**Zymomonas mobilis Capsule polysaccharide biosynthesis protein (ZMO1922)**

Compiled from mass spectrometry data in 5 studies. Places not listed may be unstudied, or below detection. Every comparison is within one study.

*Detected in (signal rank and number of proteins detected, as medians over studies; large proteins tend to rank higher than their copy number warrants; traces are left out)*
  cultured cells: rank 900 of 1500 (5 studies, 740 to 1100)

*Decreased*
  Zymomonas mobilis ZM4 cells grown in rich medium with glucose; aerobic vs anaerobic growth, rich medium, growth phase: 2.2-fold (n=3)
  Zymomonas mobilis ZM4 cells grown in rich medium with glucose; aerobic vs anaerobic growth, rich medium, stationary phase: 4.4-fold (n=3)
  anaerobic minimal-medium cultures of Zymomonas mobilis ZM4 grown on glucose; ammonium-limited shift to N2 fixation (2 h) vs ammonium-replete control at 2 h: 1.6-fold (n=2)
  anaerobic minimal-medium cultures of Zymomonas mobilis ZM4 grown on glucose; 6 h vs first sample during ammonium-limited shift to N2 fixation: 2.3-fold (n=3)